## Mus musculus Pik3cb – Phosphatidylinositol 4,5-bisphosphate 3-kinase catalytic subunit beta isoform

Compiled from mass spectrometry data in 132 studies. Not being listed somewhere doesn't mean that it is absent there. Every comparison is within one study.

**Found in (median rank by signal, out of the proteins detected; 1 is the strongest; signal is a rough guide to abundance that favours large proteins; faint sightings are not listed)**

- subcutaneous adipose tissue	no. 1200 of 8700 (1 study)
- podocytes	no. 1400 of 7400 (1 study)
- visceral adipose tissue	no. 1500 of 8700 (1 study)
- blastocyst	no. 1100 of 4200 (1 study)
- N9 microglia	no. 1400 of 6300 (1 study)
- cortical astrocytes	no. 1500 of 6500 (1 study)
- Hoxb8-derived macrophages	no. 1600 of 5100 (2 studies, 330 to 2900)
- lung neutrophils	no. 1600 of 4200 (1 study)
- bone marrow neutrophils	no. 1600 of 3800 (2 studies)
- blood myeloid cells	no. 2100 of 6000 (1 study)
- gonadal adipose tissue	no. 2300 of 6400 (1 study)
- thalamus	no. 2700 of 8800 (1 study)
- reticulocytes	no. 1500 of 2500 (1 study)
- full-grown oocytes	no. 1900 of 3800 (2 studies, 1900 to 2000)
- striatum	no. 2800 of 7800 (3 studies, 2700 to 4400)
- skeletal muscle	no. 2200 of 4600 (1 study)
- colon	no. 2800 of 7500 (1 study)
- stomach	no. 2800 of 7100 (1 study)
- NIH-3T3 cells	no. 2700 of 6200 (2 studies, 1300 to 4100)
- hippocampus	no. 2400 of 5000 (5 studies, 2300 to 4100)
- midbrain	no. 2500 of 5100 (1 study)
- lung fibroblasts	no. 3000 of 7100 (1 study)
- RAW264.7 cells (Mus musculus with Streptococcus suis)	no. 1900 of 2800 (1 study)
- Hepa 1-6 cells	no. 3100 of 7800 (1 study)
- bone marrow	no. 3100 of 7600 (2 studies, 2600 to 3600)
- bone marrow-derived macrophages	no. 2900 of 6300 (5 studies, 1100 to 3900)
- brain	no. 3000 of 6600 (15 studies, middle half 2700 to 4000)
- kidney	no. 3400 of 8200 (2 studies, 2400 to 4300)
- hematopoietic progenitor cells	no. 3000 of 6600 (1 study)
- MH22a cells	no. 3000 of 6300 (1 study)
- mini-oocytes	no. 3000 of 6000 (1 study)
- embryonic fibroblasts	no. 3300 of 7300 (6 studies, 2400 to 5200)
- large intestine	no. 3300 of 7300 (1 study)
- synovial fluid cells	no. 2200 of 3100 (1 study)
- Hoxb8-derived neutrophils	no. 2500 of 3900 (1 study)
- brown adipose tissue	no. 3300 of 7000 (2 studies, 3100 to 3500)
- NSC-34 cells	no. 3200 of 6300 (1 study)
- cultured microglia	no. 3400 of 7000 (1 study)
- hippocampal neurons	no. 3600 of 7300 (2 studies, 3100 to 4100)
- adipose tissue	no. 3400 of 6500 (1 study)
- retina	no. 3600 of 7300 (1 study)
- hepatoma cells	no. 4000 of 8600 (1 study)
- lung adenocarcinoma cells	no. 3200 of 5500 (1 study)
- lung	no. 3600 of 7000 (7 studies, 2000 to 4800)
- primary neurons	no. 4200 of 9200 (1 study)
- liver	no. 3600 of 6400 (19 studies, middle half 3000 to 4300)
- prefrontal cortex	no. 3600 of 6300 (2 studies, 3300 to 4000)
- nucleus accumbens	no. 3400 of 5400 (1 study)
- cerebral cortex	no. 3900 of 6800 (3 studies, 2600 to 4700)
- iKras PDAC cells	no. 3400 of 5100 (1 study)
- glomeruli	no. 4700 of 9700 (1 study)
- kidney tubules	no. 3700 of 6100 (2 studies, 3700 to 3800)
- subcutaneous white adipose tissue	no. 3700 of 6100 (3 studies, 2400 to 5200)
- LLC cells	no. 3600 of 5500 (1 study)
- BV-2 cells	no. 4300 of 8100 (1 study)
- thoracic aorta	no. 4300 of 7900 (1 study)
- brain endothelial cells	no. 4300 of 7200 (1 study)
- spinal cord macrophages	no. 4700 of 8400 (1 study)
- IMG microglial cells	no. 4600 of 8100 (1 study)
- forebrain	no. 4500 of 7600 (1 study)
- bone marrow inflammatory monocytes	no. 4200 of 6700 (1 study)
- CD8+ T cells	no. 4600 of 7700 (1 study)
- microglia	no. 4600 of 7000 (5 studies, 2400 to 5100)
- embryonic stem cells	no. 4700 of 7200 (5 studies, 2800 to 4800)
- spleen	no. 5200 of 8300 (5 studies, 2700 to 5800)
- gonadal white adipocytes	no. 5000 of 7600 (1 study)
- blood progenitor cells	no. 5300 of 8300 (1 study)
- ML-1 cells	no. 4900 of 7000 (1 study)
- thymus	no. 5300 of 7900 (2 studies, 5100 to 5400)

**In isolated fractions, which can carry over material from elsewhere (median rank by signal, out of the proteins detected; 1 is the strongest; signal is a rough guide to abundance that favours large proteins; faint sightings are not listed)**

- pancreatic cancer cells, culture medium	no. 320 of 2800 (1 study)

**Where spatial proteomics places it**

- cytoplasm	liver

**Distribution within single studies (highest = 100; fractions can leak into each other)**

- cultured microglia 100, BV-2 cells 70, microglia 40
- liver 100, lung 86, kidney 70, gonadal adipose tissue 70, down to small intestine 35

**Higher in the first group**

- cytoplasmic fraction of bone marrow cells from INR leukemic mice co-cultured with bone marrow endothelial cells | Compound 27 Elovl1 inhibitor (5 days) vs vehicle | 1.5x (n=3)
- membrane fraction of bone marrow cells from INR leukemic mice co-cultured with bone marrow endothelial cells | Compound 27 Elovl1 inhibitor (7 days) vs vehicle | 1.8x (n=3)
- neutrophils differentiated from mouse Hoxb8 cells for 4 days vs mouse Hoxb8 cell-derived progenitors, before differentiation | day 4 neutrophils vs day 0 progenitors, control cells | 11x (n=3)
- kidney of C57BL/6J mice | 4 weeks vs 1 week of age | 2x (n=10)
- allograft tumors of mouse melanoma cells grown in C57BL/6 mice | Ndufs4 knockout vs non-targeting control | 1.3x (n=4)
- neocortex lysate of CD-1 mice | E15.5 vs E14 | 2.9x (n=3)
- oocytes isolated from mouse ovaries | postnatal day 15 vs day 10 | 5.9x (n=6)
- mouse RAW 264.7 macrophage cells | LPS (24 h) vs untreated | 2.4x (n=3)

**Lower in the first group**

- FACS-sorted blood progenitor cells from mice | GATA-2 -77 enhancer mutant vs wild type | 1.8x (n=3)
- mouse embryonic fibroblasts and early iPSC colonies during reprogramming with Yamanaka factors | CYLD-deficient vs wild-type, day 3 of reprogramming | 2.3x (n=3)
- immortalized mouse embryonic fibroblasts | Lonp1 siRNA knockdown (48 h) vs non-targeting siRNA | quantified only in control (n=3)
- immortalized mouse embryonic fibroblasts | Clpp knockout plus Lonp1 knockdown vs control | quantified only in control (n=3)
- immortalized mouse embryonic fibroblasts | Lonp1 siRNA knockdown vs non-targeting siRNA, both in Clpp knockout cells | quantified only in CLPP KO (n=3)
- mouse embryonic stem cells (E14TG2a) differentiated towards epiblast-like cells | 72 h of epiblast-like cell induction vs untreated | 1.5x (n=4)
- oocyte-like cells (mini-oocytes) induced in culture from mouse embryonic stem cells vs fully grown oocytes collected from ovaries of mice | 4F mini-oocytes (day 21) vs in vivo fully grown oocytes | 1.8x (n=3)
- MutuDC dendritic cell line from mouse | CpG vs mock | 1.6x (n=3)
- conditioned medium of cultured pancreatic cancer cells derived from KPCP mouse tumors | BB94 vs DMSO | 1.7x (n=3)
- sorted male germ cells from mouse testis | zygotene vs leptotene spermatocytes | 2x (n=3)

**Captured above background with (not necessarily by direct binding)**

- streptavidin pull-downs from prostate of mice | Avi-PLEKHS1 pull-down vs untagged control pull-down, Pten knockout | 4.8x (n=3)